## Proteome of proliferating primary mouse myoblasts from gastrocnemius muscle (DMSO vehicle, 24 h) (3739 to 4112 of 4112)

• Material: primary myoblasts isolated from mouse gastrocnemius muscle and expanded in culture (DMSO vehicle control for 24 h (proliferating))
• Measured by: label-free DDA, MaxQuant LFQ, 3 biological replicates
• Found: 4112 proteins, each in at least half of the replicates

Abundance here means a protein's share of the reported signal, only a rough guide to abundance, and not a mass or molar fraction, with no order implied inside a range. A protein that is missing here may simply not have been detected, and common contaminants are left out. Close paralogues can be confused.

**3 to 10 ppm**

| gene | accession | name |
| --- | --- | --- |
| Acp6 | Q8BP40 | Lysophosphatidic acid phosphatase type 6 |
| Aebp1 | Q640N1 | Adipocyte enhancer-binding protein 1 |
| Ampd2 | Q9DBT5 | AMP deaminase 2 |
| Ankle2 | Q6P1H6 | Ankyrin repeat and LEM domain-containing protein 2 |
| Ap1s1 | P61967 | AP-1 complex subunit sigma-1A |
| Appl1 | Q8K3H0 | DCC-interacting protein 13-alpha |
| Arl15 | Q8BGR6 | ADP-ribosylation factor-like protein 15 |
| Atg3 | Q9CPX6 | Ubiquitin-like-conjugating enzyme ATG3 |
| Bag1 | Q60739 | BAG family molecular chaperone regulator 1 |
| Bnip3l | Q9Z2F7 | BCL2/adenovirus E1B 19 kDa protein-interacting protein 3-like |
| Brms1l | Q3U1T3 | Breast cancer metastasis-suppressor 1-like protein |
| Brox | Q8K2Q7 | BRO1 domain-containing protein BROX |
| Caap1 | Q8VDY9 | Caspase activity and apoptosis inhibitor 1 |
| Cc2d1b | Q8BRN9 | Coiled-coil and C2 domain-containing protein 1B |
| Ccdc167 | Q9D162 | Coiled-coil domain-containing protein 167 |
| Ccdc43 | Q9CR29 | Coiled-coil domain-containing protein 43 |
| Ccn1 | P18406 | CCN family member 1 |
| Cdc42bpb | Q7TT50 | Serine/threonine-protein kinase MRCK beta |
| Cebpzos | Q8BTE5 | Protein CEBPZOS |
| Cetn3 | O35648 | Centrin-3 |
| Cgref1 | Q8R1U2 | Cell growth regulator with EF hand domain protein 1 |
| Chtf18 | Q8BIW9 | Chromosome transmission fidelity protein 18 homolog |
| Cks2 | P56390 | Cyclin-dependent kinases regulatory subunit 2 |
| Cnot2 | Q8C5L3 | CCR4-NOT transcription complex subunit 2 |
| Cnot7 | Q60809 | CCR4-NOT transcription complex subunit 7 |
| Cnp | P16330 | 2',3'-cyclic-nucleotide 3'-phosphodiesterase |
| Dctn5 | Q9QZB9 | Dynactin subunit 5 |
| Dcun1d1/Dcun1d2 | Q9QZ73 | DCN1-like protein 1 |
| Dnajb2 | Q9QYI5 | DnaJ homolog subfamily B member 2 |
| Drosha | Q5HZJ0 | Ribonuclease 3 |
| Dync1i1 | O88485 | Cytoplasmic dynein 1 intermediate chain 1 |
| Echdc2 | Q3TLP5 | Enoyl-CoA hydratase domain-containing protein 2, mitochondrial |
| Elp3 | Q9CZX0 | Elongator complex protein 3 |
| Endod1 | Q8C522 | Endonuclease domain-containing 1 protein |
| Enoph1 | Q8BGB7 | Enolase-phosphatase E1 |
| Epha1 | Q60750 | Ephrin type-A receptor 1 |
| Eps15 | P42567 | Epidermal growth factor receptor substrate 15 |
| Fabp3 | P11404 | Fatty acid-binding protein, heart |
| Fbln2 | P37889 | Fibulin-2 |
| Fbn1 | Q61554 | Fibrillin-1 |
| Fbxo22 | Q78JE5 | F-box only protein 22 |
| Fgf2 | P15655 | Fibroblast growth factor 2 |
| Fhod1 | Q6P9Q4 | FH1/FH2 domain-containing protein 1 |
| Fnta | Q61239 | Protein farnesyltransferase/geranylgeranyltransferase type-1 subunit alpha |
| Fpgs | P48760 | Folylpolyglutamate synthase, mitochondrial |
| Gabarapl2 | P60521 | Gamma-aminobutyric acid receptor-associated protein-like 2 |
| Gchfr | P99025 | GTP cyclohydrolase 1 feedback regulatory protein |
| Gdpd1 | Q9CRY7 | Lysophospholipase D GDPD1 |
| Gipc1 | Q9Z0G0 | PDZ domain-containing protein GIPC1 |
| Gle1 | Q8R322 | mRNA export factor GLE1 |
| Gnai1 | B2RSH2 | Guanine nucleotide-binding protein G(i) subunit alpha-1 |
| Gopc | Q8BH60 | Golgi-associated PDZ and coiled-coil motif-containing protein |
| Gorasp1 | Q91X51 | Golgi reassembly-stacking protein 1 |
| Grcc10 | O35127 | Protein C10 |
| Grhpr | Q91Z53 | Glyoxylate reductase/hydroxypyruvate reductase |
| Gse1 | Q3U3C9 | Genetic suppressor element 1 |
| Hmgn3 | Q9DCB1 | High mobility group nucleosome-binding domain-containing protein 3 |
| Igbp1 | Q61249 | Immunoglobulin-binding protein 1 |
| Impdh1 | P50096 | Inosine-5'-monophosphate dehydrogenase 1 |
| Ipo11 | Q8K2V6 | Importin-11 |
| Isoc1 | Q91V64 | Isochorismatase domain-containing protein 1 |
| Kif20a | P97329 | Kinesin-like protein KIF20A |
| Klhdc4 | Q921I2 | Kelch domain-containing protein 4 |
| Klhl13 | Q80TF4 | Kelch-like protein 13 |
| Klhl9 | Q6ZPT1 | Kelch-like protein 9 |
| Leng8 | Q8CBY3 | Leukocyte receptor cluster member 8 homolog |
| Lig1 | P37913 | DNA ligase 1 |
| Lrrc17 | Q9CXD9 | Leucine-rich repeat-containing protein 17 |
| Man1b1 | A2AJ15 | Endoplasmic reticulum mannosyl-oligosaccharide 1,2-alpha-mannosidase |
| Map1a | Q9QYR6 | Microtubule-associated protein 1A |
| Mcts1/Mcts2 | Q9DB27 | Malignant T-cell-amplified sequence 1 |
| Mdp1 | Q9D967 | Magnesium-dependent phosphatase 1 |
| Med12 | A2AGH6 | Mediator of RNA polymerase II transcription subunit 12 |
| Med19 | Q8C1S0 | Mediator of RNA polymerase II transcription subunit 19 |
| Men1 | O88559 | Menin |
| Mgrn1 | Q9D074 | E3 ubiquitin-protein ligase MGRN1 |
| Micall2 | Q3TN34 | MICAL-like protein 2 |
| Mphosph8 | Q3TYA6 | M-phase phosphoprotein 8 |
| Mpi | Q924M7 | Mannose-6-phosphate isomerase |
| Mrpl52 | Q9D0Y8 | Large ribosomal subunit protein mL52 |
| Myo9a | Q8C170 | Unconventional myosin-IXa |
| Myod1 | P10085 | Myoblast determination protein 1 |
| Nars2 | Q8BGV0 | Asparaginyl-tRNA synthetase |
| Ncapd3 | Q6ZQK0 | Condensin-2 complex subunit D3 |
| Nemf | Q8CCP0 | Ribosome quality control complex subunit NEMF |
| Nmnat1 | Q9EPA7 | Nicotinamide/nicotinic acid mononucleotide adenylyltransferase 1 |
| Optn | Q8K3K8 | Optineurin |
| Osbpl8 | B9EJ86 | Oxysterol-binding protein-related protein 8 |
| Paip2 | Q9D6V8 | Polyadenylate-binding protein-interacting protein 2 |
| Patz1/Maz | Q5NBY9 | POZ (BTB) and AT hook-containing zinc finger 1 |
| Pdcd4 | Q61823 | Programmed cell death protein 4 |
| Pgp | Q8CHP8 | Glycerol-3-phosphate phosphatase |
| Plcg1 | Q62077 | 1-phosphatidylinositol 4,5-bisphosphate phosphodiesterase gamma-1 |
| Plk1 | Q07832 | Serine/threonine-protein kinase PLK1 |
| Polr3f | Q921X6 | DNA-directed RNA polymerase III subunit RPC6 |
| Psme3ip1 | Q91WE2 | PSME3-interacting protein |
| Ptcd1 | Q8C2E4 | Pentatricopeptide repeat-containing protein 1, mitochondrial |
| Ptov1 | Q91VU8 | Prostate tumor-overexpressed gene 1 protein homolog |
| Pum2 | Q80U58 | Pumilio homolog 2 |
| Q80X32 | Q80X32 | UPF0461 protein C5orf24 homolog |
| Qrich1 | Q3UA37 | Transcriptional regulator QRICH1 |
| Rab22a | P35285 | Ras-related protein Rab-22A |
| Rab33b | O35963 | Ras-related protein Rab-33B |
| Rabgap1 | A2AWA9 | Rab GTPase-activating protein 1 |
| Ranbp10 | Q6VN19 | Ran-binding protein 10 |
| Rfx1 | P48377 | MHC class II regulatory factor RFX1 |
| Rgs12 | Q8CGE9 | Regulator of G-protein signaling 12 |
| Ric8a | Q3TIR3 | Chaperone Ric-8A |
| Rp2 | Q9EPK2 | Protein XRP2 |
| Rpap3 | Q9D706 | RNA polymerase II-associated protein 3 |
| Rtn4ip1 | Q924D0 | NAD(P)H oxidoreductase RTN4IP1, mitochondrial |
| Sar1b | Q9CQC9 | Small COPII coat GTPase SAR1B |
| Scaf8 | Q6DID3 | SR-related and CTD-associated factor 8 |
| Scarb1 | Q61009 | Scavenger receptor class B member 1 |
| Sec11c | Q9D8V7 | Signal peptidase complex catalytic subunit SEC11C |
| Sec24b | Q80ZX0 | SEC24 homolog B, COPII coat complex component |
| Septin8 | Q8CHH9 | Septin-8 |
| Slc30a4 | O35149 | Probable proton-coupled zinc antiporter SLC30A4 |
| Slc9a1 | Q61165 | Sodium/hydrogen exchanger 1 |
| Smc5 | Q8CG46 | Structural maintenance of chromosomes protein 5 |
| Smim11 | Q99J19 | Small integral membrane protein 11 |
| Smim20 | D3Z7Q2 | Small integral membrane protein 20 |
| Snap29 | Q9ERB0 | Synaptosomal-associated protein 29 |
| Specc1l | Q2KN98 | Cytospin-A |
| Spryd7 | Q3TFQ1 | SPRY domain-containing protein 7 |
| Spty2d1 | Q68FG3 | Protein SPT2 homolog |
| Stambpl1 | Q76N33 | AMSH-like protease |
| Steep1 | Q8VDP2 | STING ER exit protein |
| Stx6 | Q9JKK1 | Syntaxin-6 |
| Taf6l | Q8R2K4 | TAF6-like RNA polymerase II p300/CBP-associated factor-associated factor 65 kDa subunit 6L |
| Taok1 | Q5F2E8 | Serine/threonine-protein kinase TAO1 |
| Tjap1 | Q9DCD5 | Tight junction-associated protein 1 |
| Tmcc1 | Q69ZZ6 | Transmembrane and coiled-coil domains protein 1 |
| Tor2a | Q8R1J9 | Torsin-2A |
| Tpst2 | O88856 | Protein-tyrosine sulfotransferase 2 |
| Trip10 | Q8CJ53 | Cdc42-interacting protein 4 |
| Tsen34 | Q8BMZ5 | tRNA-splicing endonuclease subunit Sen34 |
| Tspan9 | Q8BJU2 | Tetraspanin-9 |
| Tssc4 | Q9JHE7 | U5 small nuclear ribonucleoprotein TSSC4 |
| Uap1 | Q91YN5 | UDP-N-acetylhexosamine pyrophosphorylase |
| Vps25 | Q9CQ80 | Vacuolar protein-sorting-associated protein 25 |
| Washc5 | Q8C2E7 | WASH complex subunit 5 |
| Wipi1 | Q8R3E3 | WD repeat domain phosphoinositide-interacting protein 1 |
| Zfp36l2/Zfp36l1 | P23949 | mRNA decay activator protein ZFP36L2 |
| Zmat3 | O54836 | Zinc finger matrin-type protein 3 |
| Znf346 | Q9R0B7 | Zinc finger protein 346 |
| Znf830 | Q8R1N0 | Zinc finger protein 830 |
| Znhit6 | Q3UFB2 | Box C/D snoRNA protein 1 |

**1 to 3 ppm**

| gene | protein id | name |
| --- | --- | --- |
| 1110002E22Rik | E0CYV9 | Uncharacterized protein C4orf54 homolog |
| Aarsd1 | Q3THG9 | Alanyl-tRNA editing protein Aarsd1 |
| Abhd17b | Q7M759 | Alpha/beta hydrolase domain-containing protein 17B |
| Ackr3 | P56485 | Atypical chemokine receptor 3 |
| Adamts4 | Q8BNJ2 | A disintegrin and metalloproteinase with thrombospondin motifs 4 |
| Aen | Q9CZI9 | Apoptosis-enhancing nuclease |
| Akt2 | Q60823 | RAC-beta serine/threonine-protein kinase |
| Alkbh7 | Q9D6Z0 | Alpha-ketoglutarate-dependent dioxygenase alkB homolog 7, mitochondrial |
| Apbb1ip | Q8R5A3 | Amyloid beta A4 precursor protein-binding family B member 1-interacting protein |
| Aph1a | Q8BVF7 | Gamma-secretase subunit APH-1A |
| Arfrp1 | Q8BXL7 | ADP-ribosylation factor-related protein 1 |
| B3galt6 | Q91Z92 | Beta-1,3-galactosyltransferase 6 |
| B3glct | Q8BHT6 | Beta-1,3-glucosyltransferase |
| B4galt5 | Q9JMK0 | Beta-1,4-galactosyltransferase 5 |
| Bles03 | Q8VD62 | UPF0696 protein C11orf68 homolog |
| Bmp1 | P98063 | Bone morphogenetic protein 1 |
| Bmp2k | Q91Z96 | BMP-2-inducible protein kinase |
| C1qtnf3 | Q9ES30 | Complement C1q tumor necrosis factor-related protein 3 |
| Camk2a | P11798 | Calcium/calmodulin-dependent protein kinase type II subunit alpha |
| Ccnd3 | P30282 | G1/S-specific cyclin-D3 |
| Cdyl | Q9WTK2 | Chromodomain Y-like protein |
| Chm | Q9QXG2 | Rab proteins geranylgeranyltransferase component A 1 |
| Chmp5 | Q9D7S9 | Charged multivesicular body protein 5 |
| Cit | P49025 | Citron Rho-interacting kinase |
| Clcn7 | O70496 | H(+)/Cl(-) exchange transporter 7 |
| Cnot10 | Q8BH15 | CCR4-NOT transcription complex subunit 10 |
| Cnot11 | Q9CWN7 | CCR4-NOT transcription complex subunit 11 |
| Coq8a | Q60936 | Atypical kinase COQ8A, mitochondrial |
| Crlf1 | Q9JM58 | Cytokine receptor-like factor 1 |
| Cryzl1 | Q921W4 | Quinone oxidoreductase-like protein 1 |
| Csnk1e | Q9JMK2 | Casein kinase I isoform epsilon |
| Cstf2t | Q8C7E9 | Cleavage stimulation factor subunit 2 tau variant |
| Ctdp1 | Q7TSG2 | RNA polymerase II subunit A C-terminal domain phosphatase |
| Czib | Q8BHG2 | CXXC motif containing zinc binding protein |
| Dapk2 | Q8VDF3 | Death-associated protein kinase 2 |
| Ddx55 | Q6ZPL9 | ATP-dependent RNA helicase DDX55 |
| Decr2 | Q9WV68 | Peroxisomal 2,4-dienoyl-CoA reductase [(3E)-enoyl-CoA-producing] |
| Dhx16 | G3X8X0 | Pre-mRNA-splicing factor ATP-dependent RNA helicase DHX16 |
| Elp4 | Q9ER73 | Elongator complex protein 4 |
| Ephb2 | P54763 | Ephrin type-B receptor 2 |
| Ephb3/Ephb4 | P54754 | Ephrin type-B receptor 3 |
| Ercc2 | O08811 | General transcription and DNA repair factor IIH helicase subunit XPD |
| Evi2a | P20934 | Protein EVI2A |
| Exd2 | Q8VEG4 | Exonuclease 3'-5' domain-containing protein 2 |
| Fam120c | Q8C3F2 | Constitutive coactivator of PPAR-gamma-like protein 2 |
| Fam76b | Q80XP8 | Protein FAM76B |
| Fbxo30 | Q8BJL1 | F-box only protein 30 |
| Gabpa | Q00422 | GA-binding protein alpha chain |
| Galns | Q571E4 | N-acetylgalactosamine-6-sulfatase |
| Galnt17 | Q7TT15 | Polypeptide N-acetylgalactosaminyltransferase 17 |
| Gla | P51569 | Alpha-galactosidase A |
| Gnao1 | P18872 | Guanine nucleotide-binding protein G(o) subunit alpha |
| Gnl3l | Q6PGG6 | Guanine nucleotide-binding protein-like 3-like protein |
| Gpat3 | Q8C0N2 | Glycerol-3-phosphate acyltransferase 3 |
| Gpatch8 | A2A6A1 | G patch domain-containing protein 8 |
| Gpkow | Q56A08 | G-patch domain and KOW motifs-containing protein |
| Gprc5b | Q923Z0 | G-protein coupled receptor family C group 5 member B |
| Gstm5 | P48774 | Glutathione S-transferase Mu 5 |
| Gstz1 | Q9WVL0 | Maleylacetoacetate isomerase |
| Gtf2h2 | Q9JIB4 | General transcription factor IIH subunit 2 |
| Guk1 | Q64520 | Guanylate kinase |
| Hdac6 | Q9Z2V5 | Protein deacetylase HDAC6 |
| Hebp1 | Q9R257 | Heme-binding protein 1 |
| Hells | Q60848 | Lymphocyte-specific helicase |
| Hexb | P20060 | Beta-hexosaminidase subunit beta |
| Hpf1 | Q8CFE2 | Histone PARylation factor 1 |
| Hspb2 | Q99PR8 | Heat shock protein beta-2 |
| Hspb7 | P35385 | Heat shock protein beta-7 |
| Htra1 | Q9R118 | Serine protease HTRA1 |
| Igsf3 | Q6ZQA6 | Immunoglobulin superfamily member 3 |
| Ino80 | Q6ZPV2 | Chromatin-remodeling ATPase INO80 |
| Irs1 | P35569 | Insulin receptor substrate 1 |
| Itch | Q8C863 | E3 ubiquitin-protein ligase Itchy |
| Jund | P15066 | Transcription factor JunD |
| Kif1b/Kif1a | Q60575 | Kinesin-like protein KIF1B |
| Klhl22 | Q99JN2 | Kelch-like protein 22 |
| Ldb1 | P70662 | LIM domain-binding protein 1 |
| Lipt1 | Q8VCM4 | Lipoyl amidotransferase LIPT1, mitochondrial |
| Lpin3 | Q99PI4 | Phosphatidate phosphatase LPIN3 |
| Luzp1 | Q8R4U7 | Leucine zipper protein 1 |
| Maea | Q4VC33 | E3 ubiquitin-protein transferase MAEA |
| Man2b1 | O09159 | Lysosomal alpha-mannosidase |
| Mapre2 | Q8R001 | Microtubule-associated protein RP/EB family member 2 |
| Mb | P04247 | Myoglobin |
| Mbd1 | Q9Z2E2 | Methyl-CpG-binding domain protein 1 |
| Meaf6 | Q2VPQ9 | Chromatin modification-related protein MEAF6 |
| Mecp2 | Q9Z2D6 | Methyl-CpG-binding protein 2 |
| Med29 | Q9DB91 | Mediator of RNA polymerase II transcription subunit 29 |
| Mettl1 | Q9Z120 | tRNA (guanine-N(7)-)-methyltransferase |
| Mideas | E9Q2I4 | Mitotic deacetylase associated SANT domain protein |
| Mkln1 | O89050 | Muskelin |
| Mlf2 | Q99KX1 | Myeloid leukemia factor 2 |
| Mms19 | Q9D071 | MMS19 nucleotide excision repair protein homolog |
| Morc2a | Q69ZX6 | ATPase MORC2A |
| Mospd2 | Q9CWP6 | Motile sperm domain-containing protein 2 |
| Mterf3 | Q8R3J4 | Transcription termination factor 3, mitochondrial |
| Mtmr10 | Q7TPM9 | Myotubularin-related protein 10 |
| Mul1 | Q8VCM5 | Mitochondrial ubiquitin ligase activator of NFKB 1 |
| Musk | Q61006 | Muscle, skeletal receptor tyrosine-protein kinase |
| Mymx | Q2Q5T5 | Protein myomixer |
| Myom3 | A2ABU4 | Myomesin-3 |
| Mypn | Q5DTJ9 | Myopalladin |
| Naa30 | Q8CES0 | N-alpha-acetyltransferase 30 |
| Ncdn | Q9Z0E0 | Neurochondrin |
| Ncor1 | Q60974 | Nuclear receptor corepressor 1 |
| Nde1/Ndel1 | Q9CZA6 | Nuclear distribution protein nudE homolog 1 |
| Nelfa | Q8BG30 | Negative elongation factor A |
| Nelfe | P19426 | Negative elongation factor E |
| Npr2 | Q6VVW5 | Atrial natriuretic peptide receptor 2 |
| Nsmce3 | Q9CPR8 | Non-structural maintenance of chromosomes element 3 homolog |
| Nsmce4a | G3XA30 | Non-structural maintenance of chromosomes element 4 |
| Nup42 | Q8CIC2 | Nucleoporin NUP42 |
| Olfml2b | Q3V1G4 | Olfactomedin-like protein 2B |
| Orc2 | Q60862 | Origin recognition complex subunit 2 |
| Orc5 | Q9WUV0 | Origin recognition complex subunit 5 |
| Osbpl11 | Q8CI95 | Oxysterol-binding protein-related protein 11 |
| Oxsr1 | Q6P9R2 | Serine/threonine-protein kinase OSR1 |
| Padi2 | Q08642 | Protein-arginine deiminase type-2 |
| Pcyt1a/Pcyt1b | P49586 | Choline-phosphate cytidylyltransferase A |
| Pdcd10 | Q8VE70 | Programmed cell death protein 10 |
| Pelo | Q80X73 | Protein pelota homolog |
| Pgm3 | Q9CYR6 | Phosphoacetylglucosamine mutase |
| Pgpep1 | Q9ESW8 | Pyroglutamyl-peptidase 1 |
| Phc2 | Q9QWH1 | Polyhomeotic-like protein 2 |
| Phf10 | Q9D8M7 | PHD finger protein 10 |
| Phf3 | B2RQG2 | PHD finger protein 3 |
| Pip4k2b/Pip4k2a | Q80XI4 | Phosphatidylinositol 5-phosphate 4-kinase type-2 beta |
| Pip5k1a | P70182 | Phosphatidylinositol 4-phosphate 5-kinase type-1 alpha |
| Pkia | P63248 | cAMP-dependent protein kinase inhibitor alpha |
| Pkp2 | Q9CQ73 | Plakophilin-2 |
| Plekho2 | Q8K124 | Pleckstrin homology domain-containing family O member 2 |
| Pmvk | Q9D1G2 | Phosphomevalonate kinase |
| Pola1 | P33609 | DNA polymerase alpha catalytic subunit |
| Pold2 | O35654 | DNA polymerase delta subunit 2 |
| Pole | Q9WVF7 | DNA polymerase epsilon catalytic subunit A |
| Pole3 | Q9JKP7 | DNA polymerase epsilon subunit 3 |
| Pomgnt1 | Q91X88 | Protein O-linked-mannose beta-1,2-N-acetylglucosaminyltransferase 1 |
| Pop4 | Q9CR08 | Ribonuclease P protein subunit p29 |
| Ppp2r5e | Q61151 | Serine/threonine-protein phosphatase 2A 56 kDa regulatory subunit epsilon isoform |
| Ppp6r3 | Q922D4 | Serine/threonine-protein phosphatase 6 regulatory subunit 3 |
| Prim1 | P20664 | DNA primase small subunit |
| Prpf39 | Q8K2Z2 | Pre-mRNA-processing factor 39 |
| Pwwp3a | Q6DID5 | PWWP domain-containing DNA repair factor 3A |
| Q5EBG8 | Q5EBG8 | Uncharacterized protein C1orf50 homolog |
| Q91V76 | Q91V76 | Ester hydrolase C11orf54 homolog |
| Qtrt1 | Q9JMA2 | Queuine tRNA-ribosyltransferase catalytic subunit 1 |
| Rab24 | P35290 | Ras-related protein Rab-24 |
| Rab3d | P35276 | Ras-related protein Rab-3D |
| Rab4b | Q91ZR1 | Ras-related protein Rab-4B |
| Rabggta | Q9JHK4 | Geranylgeranyl transferase type-2 subunit alpha |
| Rce1 | P57791 | CAAX prenyl protease 2 |
| Rpl32-ps | P17932 | Putative large ribosomal subunit protein eL32' |
| Rprd1a | Q8VDS4 | Regulation of nuclear pre-mRNA domain-containing protein 1A |
| Rptor | Q8K4Q0 | Regulatory-associated protein of mTOR |
| S100a16 | Q9D708 | Protein S100-A16 |
| Sec24a | Q3U2P1 | Protein transport protein Sec24A |
| Selenoi | Q80TA1 | Ethanolaminephosphotransferase 1 |
| Setd2 | E9Q5F9 | Histone-lysine N-methyltransferase SETD2 |
| Sfswap | Q3USH5 | Splicing factor, suppressor of white-apricot homolog |
| Sgca | P82350 | Alpha-sarcoglycan |
| Sgcg | P82348 | Gamma-sarcoglycan |
| Skic3 | F8VPK0 | Superkiller complex protein 3 |
| Slc25a30 | Q9CR58 | Kidney mitochondrial carrier protein 1 |
| Slc33a1 | Q99J27 | Acetyl-coenzyme A transporter 1 |
| Slc4a1ap | E9PX68 | Solute carrier family 4 (anion exchanger), member 1, adaptor protein |
| Smarcad1 | Q04692 | SWI/SNF-related matrix-associated actin-dependent regulator of chromatin subfamily A containing DEAD/H box 1 |
| Smpdl3a | P70158 | Cyclic GMP-AMP phosphodiesterase SMPDL3A |
| Smyd2 | Q8R5A0 | N-lysine methyltransferase SMYD2 |
| Spag7 | Q7TNE3 | Sperm-associated antigen 7 |
| Spin1 | Q61142 | Spindlin-1 |
| Spns1 | Q8R0G7 | Protein spinster homolog 1 |
| Suds3 | Q8BR65 | Sin3 histone deacetylase corepressor complex component SDS3 |
| Surf2 | P09926 | Surfeit locus protein 2 |
| Sytl2 | Q99N50 | Synaptotagmin-like protein 2 |
| Taf10 | Q8K0H5 | Transcription initiation factor TFIID subunit 10 |
| Taf9b/Taf9 | Q6NZA9 | Transcription initiation factor TFIID subunit 9B |
| Tax1bp1 | Q3UKC1 | Tax1-binding protein 1 homolog |
| Tbc1d17 | Q8BYH7 | TBC1 domain family member 17 |
| Tcf25 | Q8R3L2 | Ribosome quality control complex subunit TCF25 |
| Timp3 | P39876 | Metalloproteinase inhibitor 3 |
| Tinagl1 | Q99JR5 | Tubulointerstitial nephritis antigen-like |
| Tmem120b | Q3TA38 | Transmembrane protein 120B |
| Tmem129 | Q8K304 | E3 ubiquitin-protein ligase TM129 |
| Tmem132a | Q922P8 | Transmembrane protein 132A |
| Tmem168 | Q91VX9 | Transmembrane protein 168 |
| Tmem38b | Q9DAV9 | Trimeric intracellular cation channel type B |
| Toe1 | Q9D2E2 | Target of EGR1 protein 1 |
| Tprg1l | Q9DBS2 | Tumor protein p63-regulated gene 1-like protein |
| Trim24 | Q64127 | Transcription intermediary factor 1-alpha |
| Trip11 | E9Q512 | Thyroid hormone receptor interactor 11 |
| Trip13 | Q3UA06 | Pachytene checkpoint protein 2 homolog |
| Trmt1 | Q3TX08 | tRNA (guanine(26)-N(2))-dimethyltransferase |
| Trmt2a | Q8BNV1 | tRNA (uracil-5-)-methyltransferase homolog A |
| Trmt6 | Q8CE96 | tRNA (adenine(58)-N(1))-methyltransferase non-catalytic subunit TRM6 |
| Tspan14 | Q8QZY6 | Tetraspanin-14 |
| Ttc9 | Q3V038 | Tetratricopeptide repeat protein 9A |
| Tubgcp3 | P58854 | Gamma-tubulin complex component 3 |
| Twnk | Q8CIW5 | Twinkle mtDNA helicase |
| Uaca | Q8CGB3 | Uveal autoantigen with coiled-coil domains and ankyrin repeats |
| Ube3c | Q80U95 | Ubiquitin-protein ligase E3C |
| Ubr2 | Q6WKZ8 | E3 ubiquitin-protein ligase UBR2 |
| Ubxn7 | Q6P5G6 | UBX domain-containing protein 7 |
| Uckl1 | Q91YL3 | Uridine-cytidine kinase-like 1 |
| Usp28 | Q5I043 | Ubiquitin carboxyl-terminal hydrolase 28 |
| Vps13d | B1ART2 | Vacuolar protein sorting 13D |
| Wdfy1 | E9Q4P1 | WD repeat and FYVE domain-containing protein 1 |
| Wdr11 | Q8K1X1 | WD repeat-containing protein 11 |
| Xpo4 | Q9ESJ0 | Exportin-4 |
| Zdhhc17 | Q80TN5 | Palmitoyltransferase ZDHHC17 |
| Zfp871 | G5E905 | Zinc finger protein 871 |
| Znf462 | B1AWL2 | Zinc finger protein 462 |
| Zwint | Q9CQU5 | Outer kinetochore KNL1 complex subunit ZWINT |

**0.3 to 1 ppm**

| gene | protein id | protein |
| --- | --- | --- |
| Ablim1 | Q8K4G5 | Actin-binding LIM protein 1 |
| Agap3 | Q8VHH5 | Arf-GAP with GTPase, ANK repeat and PH domain-containing protein 3 |
| Akr1b10 | G5E895 | aldose reductase |
| Cacng1 | O70578 | Voltage-dependent calcium channel gamma-1 subunit |
| Desi2 | Q9D291 | Deubiquitinase DESI2 |
| Lpl | P11152 | Lipoprotein lipase |
| Ncapg2 | Q6DFV1 | Condensin-2 complex subunit G2 |
| Ndufaf6 | A2AIL4 | NADH dehydrogenase (ubiquinone) complex I, assembly factor 6 |
| Papola | Q61183 | Poly(A) polymerase alpha |
| Slc25a32 | Q8BMG8 | Solute carrier family 25 member 32 |
| Tor3a | Q9ER38 | Torsin-3A |
| Tubb1 | A2AQ07 | Tubulin beta-1 chain |
| Usp30 | Q3UN04 | Ubiquitin carboxyl-terminal hydrolase 30 |
| Znf281 | Q99LI5 | Zinc finger protein 281 |